## MGAL_10B067305, 26S proteasome regulatory subunit N6 in Mytilus galloprovincialis

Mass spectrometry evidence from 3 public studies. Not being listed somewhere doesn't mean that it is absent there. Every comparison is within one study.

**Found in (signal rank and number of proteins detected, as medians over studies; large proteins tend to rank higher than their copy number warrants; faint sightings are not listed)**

oocytes; #170 of 2700 (1 study)
gill; #520 of 3600 (1 study)
hemocytes; #390 of 1100 (1 study)